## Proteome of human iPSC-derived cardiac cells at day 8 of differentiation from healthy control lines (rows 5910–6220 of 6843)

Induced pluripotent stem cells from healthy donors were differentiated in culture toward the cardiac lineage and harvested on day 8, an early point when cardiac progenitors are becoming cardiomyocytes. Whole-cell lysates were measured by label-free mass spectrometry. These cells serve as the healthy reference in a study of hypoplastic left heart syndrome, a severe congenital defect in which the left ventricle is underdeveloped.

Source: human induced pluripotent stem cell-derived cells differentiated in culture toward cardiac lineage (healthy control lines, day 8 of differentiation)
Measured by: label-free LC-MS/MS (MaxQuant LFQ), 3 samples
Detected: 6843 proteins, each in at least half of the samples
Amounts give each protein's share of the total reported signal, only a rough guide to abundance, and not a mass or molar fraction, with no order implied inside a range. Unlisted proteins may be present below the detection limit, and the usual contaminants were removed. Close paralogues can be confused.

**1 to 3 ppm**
ABCB8 (Mitochondrial potassium channel ATP-binding subunit) [Q9NUT2]
ABL1 (Tyrosine-protein kinase ABL1) [P00519]
AGAP1 (Arf-GAP with GTPase, ANK repeat and PH domain-containing protein 1) [Q9UPQ3]
AGO3 (Protein argonaute-3) [Q9H9G7]
ALKBH8 (tRNA (carboxymethyluridine(34)-5-O)-methyltransferase ALKBH8) [Q96BT7]
ANKRD46 (Ankyrin repeat domain-containing protein 46) [Q86W74]
AP5B1 (AP-5 complex subunit beta-1) [Q2VPB7]
APC (Adenomatous polyposis coli protein) [P25054]
ARAP3 (Arf-GAP with Rho-GAP domain, ANK repeat and PH domain-containing protein 3) [Q8WWN8]
ARHGAP11A (Rho GTPase-activating protein 11A) [Q6P4F7]
ARHGEF10L (Rho guanine nucleotide exchange factor 10-like protein) [Q9HCE6]
ARK2N (Protein ARK2N) [Q96B23]
ARNT (Aryl hydrocarbon receptor nuclear translocator) [P27540]
ATF7 (Cyclic AMP-dependent transcription factor ATF-7) [P17544]
ATRN (Attractin) [O75882]
AUTS2 (Autism susceptibility gene 2 protein) [Q8WXX7]
AXL (Tyrosine-protein kinase receptor UFO) [P30530]
BARD1 (BRCA1-associated RING domain protein 1) [Q99728]
BET1L (BET1-like protein) [Q9NYM9]
BLOC1S4 (Biogenesis of lysosome-related organelles complex 1 subunit 4) [Q9NUP1]
BLTP1 (Bridge-like lipid transfer protein family member 1) [Q2LD37]
BLTP3B (Bridge-like lipid transfer protein family member 3B) [A0JNW5]
BMP2 (Bone morphogenetic protein 2) [P12643]
BMP4 (Bone morphogenetic protein 4) [P12644]
BNC2 (Zinc finger protein basonuclin-2) [Q6ZN30]
BORCS7 (BLOC-1-related complex subunit 7) [Q96B45]
BRF1 (Transcription factor IIIB 90 kDa subunit) [Q92994]
BRSK2/BRSK1 (Serine/threonine-protein kinase BRSK2) [Q8IWQ3]
BSDC1 (BSD domain-containing protein 1) [Q9NW68]
C17orf75 (Protein Njmu-R1) [Q9HAS0]
C2orf69 (Mitochondrial protein C2orf69) [Q8N8R5]
C5orf22 (UPF0489 protein C5orf22) [Q49AR2]
C9orf78 (Splicing factor C9orf78) [Q9NZ63]
CALCOCO1 (Calcium-binding and coiled-coil domain-containing protein 1) [Q9P1Z2]
CAMSAP1 (Calmodulin-regulated spectrin-associated protein 1) [Q5T5Y3]
CAPN7 (Calpain-7) [Q9Y6W3]
CCDC88C (Protein Daple) [Q9P219]
CD58 (Lymphocyte function-associated antigen 3) [P19256]
CD74 (HLA class II histocompatibility antigen gamma chain) [P04233]
CDC20 (Cell division cycle protein 20 homolog) [Q12834]
CDC7 (Cell division cycle 7-related protein kinase) [O00311]
CENPE (Centromere-associated protein E) [Q02224]
CENPT (Centromere protein T) [Q96BT3]
CENPU (Centromere protein U) [Q71F23]
CEP120 (Centrosomal protein of 120 kDa) [Q8N960]
CEP55 (Centrosomal protein of 55 kDa) [Q53EZ4]
CFAP36 (Cilia- and flagella-associated protein 36) [Q96G28]
CHUK (Inhibitor of nuclear factor kappa-B kinase subunit alpha) [O15111]
CIB1 (Calcium and integrin-binding protein 1) [Q99828]
CINP (Cyclin-dependent kinase 2-interacting protein) [Q9BW66]
CLK1 (Dual specificity protein kinase CLK1) [P49759]
CLSPN (Claspin) [Q9HAW4]
CNNM2 (Metal transporter CNNM2) [Q9H8M5]
CNOT4 (CCR4-NOT transcription complex subunit 4) [O95628]
COA1 (Cytochrome c oxidase assembly factor 1 homolog) [Q9GZY4]
COL3A1 (Collagen alpha-1(III) chain) [P02461]
COL8A1 (Collagen alpha-1(VIII) chain) [P27658]
CRBN (Protein cereblon) [Q96SW2]
CRYBG1 (Beta/gamma crystallin domain-containing protein 1) [Q9Y4K1]
CTU1 (Cytoplasmic tRNA 2-thiolation protein 1) [Q7Z7A3]
DCAF11 (DDB1- and CUL4-associated factor 11) [Q8TEB1]
DCAF5 (DDB1- and CUL4-associated factor 5) [Q96JK2]
DCP2 (m7GpppN-mRNA hydrolase) [Q8IU60]
DDHD2 (Triacylglycerol hydrolase DDHD2) [O94830]
DHDDS (Dehydrodolichyl diphosphate synthase complex subunit DHDDS) [Q86SQ9]
DHX32 (Putative pre-mRNA-splicing factor ATP-dependent RNA helicase DHX32) [Q7L7V1]
DHX35 (Probable ATP-dependent RNA helicase DHX35) [Q9H5Z1]
DLG5 (Disks large homolog 5) [Q8TDM6]
DLGAP5 (Disks large-associated protein 5) [Q15398]
DNAAF2 (Protein kintoun) [Q9NVR5]
DNAJB9 (DnaJ homolog subfamily B member 9) [Q9UBS3]
DUS1L (tRNA-dihydrouridine(16/17) synthase [NAD(P)(+)]-like) [Q6P1R4]
DUS2 (tRNA-dihydrouridine(20) synthase [NAD(P)+]-like) [Q9NX74]
ECD (Protein ecdysoneless homolog) [O95905]
ECT2 (Protein ECT2) [Q9H8V3]
EFNB1 (Ephrin-B1) [P98172]
EFNB2 (Ephrin-B2) [P52799]
EFR3B (Protein EFR3 homolog B) [Q9Y2G0]
EIF1AD (Probable RNA-binding protein EIF1AD) [Q8N9N8]
EIF2AK3 (Eukaryotic translation initiation factor 2-alpha kinase 3) [Q9NZJ5]
ELF1 (ETS-related transcription factor Elf-1) [P32519]
EML2 (Echinoderm microtubule-associated protein-like 2) [O95834]
ENGASE (Cytosolic endo-beta-N-acetylglucosaminidase) [Q8NFI3]
ERI3 (ERI1 exoribonuclease 3) [O43414]
EXOC6 (Exocyst complex component 6) [Q8TAG9]
FAIM (Fas apoptotic inhibitory molecule 1) [Q9NVQ4]
FAM171A1 (Protein FAM171A1) [Q5VUB5]
FAM83H (Protein FAM83H) [Q6ZRV2]
FBN3 (Fibrillin-3) [Q75N90]
FBXO38 (F-box only protein 38) [Q6PIJ6]
FCHSD1 (F-BAR and double SH3 domains protein 1) [Q86WN1]
FGF8 (Fibroblast growth factor 8) [P55075]
FIG4 (Polyphosphoinositide phosphatase) [Q92562]
FREM1 (FRAS1-related extracellular matrix protein 1) [Q5H8C1]
GALNS (N-acetylgalactosamine-6-sulfatase) [P34059]
GARRE1 (Granule associated Rac and RHOG effector protein 1) [O15063]
GATAD1 (GATA zinc finger domain-containing protein 1) [Q8WUU5]
GDAP2 (Ganglioside-induced differentiation-associated protein 2) [Q9NXN4]
GDF6 (Growth/differentiation factor 6) [Q6KF10]
GEMIN8 (Gem-associated protein 8) [Q9NWZ8]
GIGYF1 (GRB10-interacting GYF protein 1) [O75420]
GLTP (Glycolipid transfer protein) [Q9NZD2]
GOLGA1 (Golgin subfamily A member 1) [Q92805]
GPALPP1 (GPALPP motifs-containing protein 1) [Q8IXQ4]
GPAT4 (Glycerol-3-phosphate acyltransferase 4) [Q86UL3]
GPM6B (Neuronal membrane glycoprotein M6-b) [Q13491]
GPRC5B (G-protein coupled receptor family C group 5 member B) [Q9NZH0]
GSDME (Gasdermin-E) [O60443]
HEATR5B (HEAT repeat-containing protein 5B) [Q9P2D3]
HERC1 (Probable E3 ubiquitin-protein ligase HERC1) [Q15751]
HMOX1 (Heme oxygenase 1) [P09601]
IAH1 (Isoamyl acetate-hydrolyzing esterase 1 homolog) [Q2TAA2]
ID1 (DNA-binding protein inhibitor ID-1) [P41134]
IFT140 (Intraflagellar transport protein 140 homolog) [Q96RY7]
IGLON5 (IgLON family member 5) [A6NGN9]
ING5 (Inhibitor of growth protein 5) [Q8WYH8]
INO80 (Chromatin-remodeling ATPase INO80) [Q9ULG1]
INPP5K (Inositol polyphosphate 5-phosphatase K) [Q9BT40]
IRS1 (Insulin receptor substrate 1) [P35568]
JMJD8 (JmjC domain-containing protein 8) [Q96S16]
KANSL1 (KAT8 regulatory NSL complex subunit 1) [Q7Z3B3]
KAT5 (Histone acetyltransferase KAT5) [Q92993]
KBTBD11 (Kelch repeat and BTB domain-containing protein 11) [O94819]
KBTBD2 (Kelch repeat and BTB domain-containing protein 2) [Q8IY47]
KCTD5 (BTB/POZ domain-containing protein KCTD5) [Q9NXV2]
KDM1B (Lysine-specific histone demethylase 2) [Q8NB78]
KDM2A (Lysine-specific demethylase 2A) [Q9Y2K7]
KHDC4 (KH homology domain-containing protein 4) [Q7Z7F0]
KHNYN (Protein KHNYN) [O15037]
KIAA1143 (Uncharacterized protein KIAA1143) [Q96AT1]
KIF18B (Kinesin-like protein KIF18B) [Q86Y91]
KLF16 (Krueppel-like factor 16) [Q9BXK1]
KLHL7 (Kelch-like protein 7) [Q8IXQ5]
KLKB1 (Plasma kallikrein) [P03952]
KNL1 (Outer kinetochore KNL1 complex subunit KNL1) [Q8NG31]
KRT7 (Keratin, type II cytoskeletal 7) [P08729]
LARGE2 (Xylosyl- and glucuronyltransferase LARGE2) [Q8N3Y3]
LCP1 (Plastin-2) [P13796]
LDLR (Low-density lipoprotein receptor) [P01130]
LENG8 (Leukocyte receptor cluster member 8) [Q96PV6]
LHPP (Phospholysine phosphohistidine inorganic pyrophosphate phosphatase) [Q9H008]
LMTK2 (Serine/threonine-protein kinase LMTK2) [Q8IWU2]
LRIF1 (Ligand-dependent nuclear receptor-interacting factor 1) [Q5T3J3]
MAD2L1BP (MAD2L1-binding protein) [Q15013]
MAFG (Transcription factor MafG) [O15525]
MAPDA (N6-Methyl-AMP deaminase) [Q6DHV7]
MAPK10 (Mitogen-activated protein kinase 10) [P53779]
MAPK8IP3 (C-Jun-amino-terminal kinase-interacting protein 3) [Q9UPT6]
MAPK9 (Mitogen-activated protein kinase 9) [P45984]
MAPKAPK5 (MAP kinase-activated protein kinase 5) [Q8IW41]
MBD4 (Methyl-CpG-binding domain protein 4) [O95243]
MCM9 (DNA helicase MCM9) [Q9NXL9]
ME3 (NADP-dependent malic enzyme, mitochondrial) [Q16798]
MED10 (Mediator of RNA polymerase II transcription subunit 10) [Q9BTT4]
MED7 (Mediator of RNA polymerase II transcription subunit 7) [O43513]
METTL17 (Ribosome assembly protein METTL17, mitochondrial) [Q9H7H0]
MGA (MAX gene-associated protein) [Q8IWI9]
Mgu (Uroporphyrinogen-III synthase) [P10746]
MIS18BP1 (Mis18-binding protein 1) [Q6P0N0]
MOB3A (MOB kinase activator 3A) [Q96BX8]
MRGBP (MRG/MORF4L-binding protein) [Q9NV56]
MRPL52 (Large ribosomal subunit protein mL52) [Q86TS9]
MTMR1 (Phosphatidylinositol-3-phosphate phosphatase MTMR1) [Q13613]
MTMR12 (Myotubularin-related protein 12) [Q9C0I1]
MTMR14 (Phosphatidylinositol-3,5-bisphosphate 3-phosphatase MTMR14) [Q8NCE2]
MTNAP1 (Mitochondrial nucleoid-associated protein 1) [Q9BSJ5]
MUL1 (Mitochondrial ubiquitin ligase activator of NFKB 1) [Q969V5]
MYO10 (Unconventional myosin-X) [Q9HD67]
MYO19 (Unconventional myosin-XIX) [Q96H55]
NCEH1 (Neutral cholesterol ester hydrolase 1) [Q6PIU2]
NECAP2 (Adaptin ear-binding coat-associated protein 2) [Q9NVZ3]
NEDD4 (E3 ubiquitin-protein ligase NEDD4) [P46934]
NEK3 (Serine/threonine-protein kinase Nek3) [P51956]
NEO1 (Neogenin) [Q92859]
NFAT5 (Nuclear factor of activated T-cells 5) [O94916]
NFATC1 (Nuclear factor of activated T-cells, cytoplasmic 1) [O95644]
NFATC2IP (NFATC2-interacting protein) [Q8NCF5]
NFRKB (Nuclear factor related to kappa-B-binding protein) [Q6P4R8]
NPRL2 (GATOR1 complex protein NPRL2) [Q8WTW4]
NR2C1 (Nuclear receptor subfamily 2 group C member 1) [P13056]
NT5C3B (7-methylguanosine phosphate-specific 5'-nucleotidase) [Q969T7]
ODF2 (Outer dense fiber protein 2) [Q5BJF6]
OLFM2 (Noelin-2) [O95897]
OPTN (Optineurin) [Q96CV9]
OSBPL10 (Oxysterol-binding protein-related protein 10) [Q9BXB5]
OXNAD1 (Oxidoreductase NAD-binding domain-containing protein 1) [Q96HP4]
PALM3 (Paralemmin-3) [A6NDB9]
PARVB (Beta-parvin) [Q9HBI1]
PAXIP1 (PAX-interacting protein 1) [Q6ZW49]
PCDHGB7 (Protocadherin gamma-B7) [Q9Y5F8]
PCSK5 (Proprotein convertase subtilisin/kexin type 5) [Q92824]
PECR (Peroxisomal trans-2-enoyl-CoA reductase) [Q9BY49]
PI4KB (Phosphatidylinositol 4-kinase beta) [Q9UBF8]
PIAS1 (E3 SUMO-protein ligase PIAS1) [O75925]
PITPNM1 (Membrane-associated phosphatidylinositol transfer protein 1) [O00562]
PLEKHG2 (Pleckstrin homology domain-containing family G member 2) [Q9H7P9]
PLPP6 (Polyisoprenoid diphosphate/phosphate phosphohydrolase PLPP6) [Q8IY26]
PLXND1 (Plexin-D1) [Q9Y4D7]
PMS2 (Mismatch repair endonuclease PMS2) [P54278]
PPM1H (Protein phosphatase 1H) [Q9ULR3]
PRKCZ (Protein kinase C zeta type) [Q05513]
PRKRIP1 (PRKR-interacting protein 1) [Q9H875]
PRMT6 (Protein arginine N-methyltransferase 6) [Q96LA8]
PRMT9 (Protein arginine N-methyltransferase 9) [Q6P2P2]
PRPH (Peripherin) [P41219]
PRR36 (Proline-rich protein 36) [Q9H6K5]
PRRC2B (Protein PRRC2B) [Q5JSZ5]
PRSS8 (Prostasin) [Q16651]
PTEN (Phosphatidylinositol 3,4,5-trisphosphate 3-phosphatase and dual-specificity protein phosphatase PTEN) [P60484]
PTPRM (Receptor-type tyrosine-protein phosphatase mu) [P28827]
PXMP2 (Peroxisomal membrane protein 2) [Q9NR77]
RAB11A (Ras-related protein Rab-11A) [P62491]
RAD17 (Cell cycle checkpoint protein RAD17) [O75943]
RADIL (Ras-associating and dilute domain-containing protein) [Q96JH8]
RANBP10 (Ran-binding protein 10) [Q6VN20]
RAPGEF2 (Rap guanine nucleotide exchange factor 2) [Q9Y4G8]
RASSF8 (Ras association domain-containing protein 8) [Q8NHQ8]
RBM47 (RNA-binding protein 47) [A0AV96]
RDH10 (Retinol dehydrogenase 10) [Q8IZV5]
REEP4 (Receptor expression-enhancing protein 4) [Q9H6H4]
RFX3 (Transcription factor RFX3) [P48380]
RFX5 (DNA-binding protein RFX5) [P48382]
RIGI (Antiviral innate immune response receptor RIG-I) [O95786]
RLF (Zinc finger protein Rlf) [Q13129]
RNF113A (E3 ubiquitin-protein ligase RNF113A) [O15541]
RPAP2 (Putative RNA polymerase II subunit B1 CTD phosphatase RPAP2) [Q8IXW5]
RPP25 (Ribonuclease P protein subunit p25) [Q9BUL9]
RRAD (GTP-binding protein RAD) [P55042]
RXRB (Retinoic acid receptor RXR-beta) [P28702]
SARM1 (NAD(+) hydrolase SARM1) [Q6SZW1]
SCARB1 (Scavenger receptor class B member 1) [Q8WTV0]
SEMA3A (Semaphorin-3A) [Q14563]
SENP6 (Sentrin-specific protease 6) [Q9GZR1]
SFXN5 (Sideroflexin-5) [Q8TD22]
SLC25A40 (Mitochondrial glutathione transporter SLC25A40) [Q8TBP6]
SMARCA2 (SWI/SNF-related matrix-associated actin-dependent regulator of chromatin subfamily A member 2) [P51531]
SMTNL2 (Smoothelin-like protein 2) [Q2TAL5]
SNX30 (Sorting nexin-30) [Q5VWJ9]
SOD3 (Extracellular superoxide dismutase [Cu-Zn]) [P08294]
SOX5/SOX6 (Transcription factor SOX-5) [P35711]
SPG21 (Maspardin) [Q9NZD8]
SPHKAP (A-kinase anchor protein SPHKAP) [Q2M3C7]
SSNA1 (Microtubule nucleation factor SSNA1) [O43805]
STARD7 (StAR-related lipid transfer protein 7, mitochondrial) [Q9NQZ5]
STIM2 (Stromal interaction molecule 2) [Q9P246]
SURF1 (Surfeit locus protein 1) [Q15526]
SURF2 (Surfeit locus protein 2) [Q15527]
SYNPO (Synaptopodin) [Q8N3V7]
TADA1 (Transcriptional adapter 1) [Q96BN2]
TAF7 (Transcription initiation factor TFIID subunit 7) [Q15545]
TANGO6 (Transport and Golgi organization protein 6 homolog) [Q9C0B7]
TASOR2 (Protein TASOR 2) [Q5VWN6]
TBC1D22B (TBC1 domain family member 22B) [Q9NU19]
TCIRG1 (V-type proton ATPase 116 kDa subunit a 3) [Q13488]
TDRKH (Tudor and KH domain-containing protein) [Q9Y2W6]
TEAD2 (Transcriptional enhancer factor TEF-4) [Q15562]
TENT4B (Terminal nucleotidyltransferase 4B) [Q8NDF8]
TFAP4 (Transcription factor AP-4) [Q01664]
THAP12 (52 kDa repressor of the inhibitor of the protein kinase) [O43422]
THAP4 (Peroxynitrite isomerase THAP4) [Q8WY91]
THEM4 (Acyl-coenzyme A thioesterase THEM4) [Q5T1C6]
TMBIM1 (Protein lifeguard 3) [Q969X1]
TMEM164 (Transmembrane protein 164) [Q5U3C3]
TMEM192 (Transmembrane protein 192) [Q8IY95]
TMEM41A (Transmembrane protein 41A) [Q96HV5]
TMPPE (Transmembrane protein with metallophosphoesterase domain) [Q6ZT21]
TNS1 (Tensin-1) [Q9HBL0]
TRAPPC10 (Trafficking protein particle complex subunit 10) [P48553]
TRAPPC13 (Trafficking protein particle complex subunit 13) [A5PLN9]
TRIM4 (E3 ubiquitin-protein ligase TRIM4) [Q9C037]
TRIM65 (E3 ubiquitin-protein ligase TRIM65) [Q6PJ69]
TRIP11 (Thyroid receptor-interacting protein 11) [Q15643]
TRMT13 (tRNA:m(4)X modification enzyme TRM13 homolog) [Q9NUP7]
TRO (Trophinin) [Q12816]
TSPYL5 (Testis-specific Y-encoded-like protein 5) [Q86VY4]
TTC13 (Tetratricopeptide repeat protein 13) [Q8NBP0]
TTL (Tubulin--tyrosine ligase) [Q8NG68]
TUT7 (Terminal uridylyltransferase 7) [Q5VYS8]
UBE2F (NEDD8-conjugating enzyme UBE2F) [Q969M7]
UBE2G2 (Ubiquitin-conjugating enzyme E2 G2) [P60604]
UGT8 (2-hydroxyacylsphingosine 1-beta-galactosyltransferase) [Q16880]
UNC5C (Netrin receptor UNC5C) [O95185]
USP33 (Ubiquitin carboxyl-terminal hydrolase 33) [Q8TEY7]
UXT (Protein UXT) [Q9UBK9]
VPS37B (Vacuolar protein sorting-associated protein 37B) [Q9H9H4]
VPS37C (Vacuolar protein sorting-associated protein 37C) [A5D8V6]
VRK3 (Serine/threonine-protein kinase VRK3) [Q8IV63]
WDCP (WD repeat and coiled-coil-containing protein) [Q9H6R7]
WDR59 (GATOR2 complex protein WDR59) [Q6PJI9]
WDR62 (WD repeat-containing protein 62) [O43379]
WDR73 (Integrator complex assembly factor WDR73) [Q6P4I2]
WDR89 (WD repeat-containing protein 89) [Q96FK6]
WRN (Bifunctional 3'-5' exonuclease/ATP-dependent helicase WRN) [Q14191]
WWC2 (Protein WWC2) [Q6AWC2]
WWC3 (Protein WWC3) [Q9ULE0]
YJU2 (Splicing factor YJU2) [Q9BW85]
ZDHHC17 (Palmitoyltransferase ZDHHC17) [Q8IUH5]
ZFC3H1 (Zinc finger C3H1 domain-containing protein) [O60293]
ZFP62 (Zinc finger protein 62 homolog) [Q8NB50]
ZMYM1 (Zinc finger MYM-type protein 1) [Q5SVZ6]
ZNF106 (Zinc finger protein 106) [Q9H2Y7]
ZNF143 (Zinc finger protein 143) [P52747]
ZNF148 (Zinc finger protein 148) [Q9UQR1]
ZNF217 (Zinc finger protein 217) [O75362]
ZNF512B (Zinc finger protein 512B) [Q96KM6]
ZNF608 (Zinc finger protein 608) [Q9ULD9]
ZNF616 (Zinc finger protein 616) [Q08AN1]
ZNF654 (Zinc finger protein 654) [Q8IZM8]
ZNF724 (Zinc finger protein 724) [A8MTY0]
ZWILCH (Protein zwilch homolog) [Q9H900]
ZWINT (Outer kinetochore KNL1 complex subunit ZWINT) [O95229]